## FI07231p (TpnC4) in Drosophila melanogaster

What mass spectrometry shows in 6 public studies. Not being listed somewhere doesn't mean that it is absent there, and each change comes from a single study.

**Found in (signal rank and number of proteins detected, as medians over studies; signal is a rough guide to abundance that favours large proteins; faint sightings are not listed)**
  flight muscle; rank 53 of 2200 (1 study)
  whole body; rank 220 of 3100 (3 studies, 91 to 260)
  head; rank 1700 of 5300 (1 study)

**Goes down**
  salm knockdown vs wild type, in indirect flight muscles of adult Drosophila melanogaster: 6.6-fold (n=2)

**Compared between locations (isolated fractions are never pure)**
  jump muscle vs flight muscle, in Drosophila melanogaster: 52-fold lower (n=2)